## RPL1, Large ribosomal subunit protein uL1c in Arabidopsis thaliana

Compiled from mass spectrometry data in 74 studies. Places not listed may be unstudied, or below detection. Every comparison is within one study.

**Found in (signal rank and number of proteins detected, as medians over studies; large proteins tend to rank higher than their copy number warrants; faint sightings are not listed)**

whole plant: rank 180 of 4600 (5 studies, 64 to 280)
seedling (Arabidopsis thaliana with Actinacidiphila cocklensis): rank 180 of 2400 (1 study)
seedling: rank 230 of 3800 (20 studies, middle half 150 to 310)
seedling (Arabidopsis thaliana with Actinacidiphila bryophytorum): rank 190 of 2400 (1 study)
leaf: rank 180 of 2100 (17 studies, middle half 140 to 260)
leaf epidermis (Arabidopsis thaliana with Fusarium graminearum): rank 290 of 3600 (1 study)
shoot: rank 330 of 4400 (5 studies, 130 to 1200)
rosette: rank 270 of 2500 (5 studies, 150 to 420)
leaf epidermis: rank 790 of 3700 (1 study)
leaf trichomes: rank 530 of 940 (1 study)
seed: rank 1800 of 7800 (1 study)
root: rank 1600 of 5500 (2 studies, 1300 to 2000)
embryo: rank 990 of 1900 (1 study)
dry seed: rank 1600 of 2800 (1 study)
mature pollen: rank 1900 of 3700 (1 study)
cultured cells: rank 2000 of 3100 (2 studies, 1900 to 2100)
cell suspension culture: rank 2600 of 4800 (1 study)

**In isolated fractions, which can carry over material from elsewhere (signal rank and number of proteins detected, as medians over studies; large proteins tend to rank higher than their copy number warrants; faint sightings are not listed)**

leaf, chloroplasts: rank 86 of 1400 (1 study)
leaf, soluble fraction: rank 120 of 2000 (2 studies, 79 to 170)
cotyledon, soluble fraction: rank 130 of 1800 (1 study)
seed, monosomes: rank 250 of 6300 (1 study)
thylakoid, stroma lamellae: rank 66 of 410 (1 study)
leaf, cell wall: rank 160 of 2300 (1 study)
leaf, thylakoid membranes: rank 120 of 1100 (3 studies, 110 to 130)
chloroplasts: rank 240 of 3700 (1 study)
shoot, thylakoids: rank 270 of 2600 (1 study)
inflorescence, nuclei-enriched extract: rank 300 of 3200 (1 study)
leaf, membranes: rank 280 of 2000 (2 studies, 200 to 360)
leaf, ammonium sulfate fraction: rank 350 of 1300 (1 study)
cell suspension culture, soluble fraction: rank 1500 of 6000 (1 study)

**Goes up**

seeds of Arabidopsis thaliana Col-0 | 48 h vs 26 h after imbibition | 6.8-fold (n=3)
seeds of Arabidopsis thaliana Col-0 | 72 h vs 48 h after imbibition | 9.9-fold (n=3)
seeds of Arabidopsis thaliana accession Col-0 | imbibed (48 h) vs freshly harvested seeds, polysomal fraction | 5.8-fold (n=3)
seedlings of Arabidopsis thaliana Col-0 | clpc1 mutant vs wild type | 1.9-fold (n=3)
whole seedlings of Arabidopsis thaliana Col-0 grown 3 days in the dark | 24 h white light vs 0 h (etiolated) | 2.2-fold (n=3)
whole seedlings of Arabidopsis thaliana Col-0 grown 3 days in the dark | 48 h white light vs 0 h (etiolated) | 3-fold (n=3)
whole seedlings of Arabidopsis thaliana Col-0 grown 3 days in the dark | 72 h white light vs 0 h (etiolated) | 3-fold (n=3)
whole seedlings of Arabidopsis thaliana Col-0 grown 3 days in the dark | 96 h white light vs 0 h (etiolated) | 3.1-fold (n=3)
axenic Arabidopsis thaliana seedlings grown in vitro for 24 days | chs5 mutant vs Col-0 wild type, both mock-inoculated | 1.6-fold (n=3)
shoots of Arabidopsis thaliana seedlings | 48 h phosphate resupply vs continued phosphate starvation | 3.9-fold (n=4)
Arabidopsis thaliana cell suspension cultures | light-grown vs dark-grown | 2.1-fold (n=4)

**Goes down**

rosette leaves of hydroponically grown Arabidopsis thaliana Col-0 plants | iron deficiency vs control | 1.5-fold (n=4)
rosette leaves of hydroponically grown Arabidopsis thaliana Col-0 plants | simultaneous copper and iron deficiency vs control | 1.6-fold (n=4)
seeds of Arabidopsis thaliana accession Cvi-0 vs seeds of Arabidopsis thaliana accession Col-0 | Cvi-0 vs Col-0, imbibed seeds, monosomal fraction | 6-fold (n=3)
seeds of Arabidopsis thaliana accession Cvi-0 vs seeds of Arabidopsis thaliana accession Col-0 | Cvi-0 vs Col-0, imbibed seeds, polysomal fraction | 3.7-fold (n=3)
3-day-old Arabidopsis thaliana seedlings | bpg2 mutant with heterozygous uS10c deletion vs wild type | 1.9-fold (n=3)
seedlings of Arabidopsis thaliana Col-0 | 150 mM NaCl for 2 days vs untreated, in Col-0 | 3.7-fold (n=3)
6-day-old Arabidopsis thaliana Col-0 seedlings | lincomycin vs untreated, in Col-0 | 4.6-fold (n=3)
6-day-old Arabidopsis thaliana gun1-102 mutant seedlings | lincomycin vs untreated, in gun1-102 mutant | 4.4-fold (n=3)
whole Arabidopsis thaliana plants | var1-1 mutant vs wild type, under cold stress at 12 °C | 1.8-fold (n=3)
Arabidopsis thaliana Col-0 plants | nitrogen starvation vs control with nitrogen | 2.6-fold (n=4)
Arabidopsis thaliana plants | nitrogen starvation vs control with nitrogen, in atg5 knockout | 4.1-fold (n=4)
Arabidopsis thaliana plants | nitrogen starvation vs control with nitrogen, in atg7 knockout | 3.8-fold (n=4)
Arabidopsis thaliana plants | nitrogen starvation vs control with nitrogen, in atg8 nine-gene mutant | 3.2-fold (n=4)

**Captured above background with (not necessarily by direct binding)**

streptavidin pull-downs from Arabidopsis thaliana seedlings expressing RGA-TurboID vs streptavidin pull-downs from Arabidopsis thaliana seedlings expressing GFP-TurboID | RGA-TurboID pull-down vs GFP-TurboID control | 3-fold (n=3)

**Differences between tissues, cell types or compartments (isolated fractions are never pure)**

Arabidopsis thaliana | purified trichomes vs trichome-depleted leaf | 9.1-fold lower (n=4)